**Arabidopsis thaliana RPP2C – Large ribosomal subunit protein P2x**

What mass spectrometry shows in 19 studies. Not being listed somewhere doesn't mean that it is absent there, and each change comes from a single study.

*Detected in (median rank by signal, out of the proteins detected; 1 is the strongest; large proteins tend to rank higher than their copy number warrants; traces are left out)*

* mature pollen	no. 220 of 3700 (1 study)
* embryo	no. 300 of 1900 (1 study)
* leaf trichomes	no. 240 of 940 (1 study)
* cell suspension culture	no. 780 of 4800 (1 study)
* cultured cells	no. 1800 of 3500 (3 studies, 820 to 3900)
* dry seed	no. 1600 of 2800 (1 study)
* seed	no. 5300 of 7800 (1 study)

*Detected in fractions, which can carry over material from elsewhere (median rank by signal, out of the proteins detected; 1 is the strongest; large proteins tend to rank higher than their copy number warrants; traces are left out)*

* cell suspension culture, soluble fraction	no. 260 of 6000 (1 study)
* cultured cells, clathrin-coated vesicles	no. 470 of 3400 (1 study)
* seed, monosomes	no. 650 of 6300 (1 study)
* inflorescence, nuclei-enriched extract	no. 820 of 3200 (1 study)

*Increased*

* ciaf1-1 mutant vs wild type Col-0, in leaves of mature rosette of Arabidopsis thaliana: 1.7-fold (n=2)
* lhy cca1 mutant vs wild type, both at 15 min twilight, in rosettes of Arabidopsis thaliana Col-0 plants grown in 12 h light/12 h dark: 5.5-fold (n=4)
* lon1-1 mutant vs wild type Col-0, in 8-day-old dark-grown seedlings of Arabidopsis thaliana: quantified only in lon1-1 mutant (n=3)

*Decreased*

* Cvi-0 vs Col-0, imbibed seeds, monosomal fraction, in seeds of Arabidopsis thaliana accession Cvi-0 vs seeds of Arabidopsis thaliana accession Col-0: 18-fold (n=3)
* 72 h white light vs 0 h (etiolated), in whole seedlings of Arabidopsis thaliana Col-0 grown 3 days in the dark: 2.7-fold (n=3)
* 96 h white light vs 0 h (etiolated), in whole seedlings of Arabidopsis thaliana Col-0 grown 3 days in the dark: 3.6-fold (n=3)
* nitrogen starvation vs control with nitrogen, in Arabidopsis thaliana Col-0 plants: 2-fold (n=4)
* nitrogen starvation vs control with nitrogen, in atg8 nine-gene mutant, in Arabidopsis thaliana plants: 2.2-fold (n=4)

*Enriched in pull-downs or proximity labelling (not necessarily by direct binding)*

* SPL-GFP anti-GFP pull-down vs input, in anti-GFP pull-downs from nuclear extracts of induced inflorescences of Arabidopsis thaliana pSPL:SPL-GFP pAP1:AP1-GR ap1 cal plants at 9 days after induction vs nuclear extracts of induced inflorescences of Arabidopsis thaliana pSPL:SPL-GFP pAP1:AP1-GR ap1 cal plants at 9 days after induction: 6.4-fold (n=4)

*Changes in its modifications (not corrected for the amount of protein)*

* S104 and/or S105 phosphorylation (Q9LH85): phosphate vs phosphate-starved, in Arabidopsis thaliana suspension cell cultures: 2.2-fold lower (n=4)